GH3 domain containing (GHDC) in Bos taurus [F1MRP0]

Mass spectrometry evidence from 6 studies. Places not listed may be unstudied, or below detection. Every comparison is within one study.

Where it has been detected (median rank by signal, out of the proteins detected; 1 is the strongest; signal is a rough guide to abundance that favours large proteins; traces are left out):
  4-6 cell embryo [rank 360 of 1600 (1 study)]
  embryo [rank 440 of 1700 (1 study)]
  8-12 cell embryo [rank 480 of 1600 (1 study)]
  oocytes [rank 400 of 840 (1 study)]
  arcuate nucleus [rank 2400 of 4300 (1 study)]
  myoblasts [rank 2700 of 4800 (1 study)]
  kidney [rank 3000 of 5200 (1 study)]

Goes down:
  blastocyst vs 8-12 cell stage, in pools of 4 in vivo-developed embryos from Holstein donor cows: quantified only in 8-12 cell (n=4)